# SKIV2L – Superkiller complex protein 2, Homo sapiens

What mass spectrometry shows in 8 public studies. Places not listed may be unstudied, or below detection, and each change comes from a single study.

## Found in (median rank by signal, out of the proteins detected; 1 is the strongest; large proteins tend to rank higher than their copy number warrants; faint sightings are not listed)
  NALM-6 cells	#1500 of 8100 (1 study)
  gingival fibroblasts (Homo sapiens with Human alphaherpesvirus 1)	#1200 of 5200 (1 study)
  GAMG cells	#1500 of 7400 (1 study)
  HaCaT cells	#2100 of 8400 (1 study)
  brain microvascular endothelial cells	#1800 of 4900 (3 studies, 1400 to 1900)
  pancreas	#1300 of 2600 (1 study)
  LM2 cells	#2800 of 7400 (1 study)
  RKO cells	#4600 of 7400 (1 study)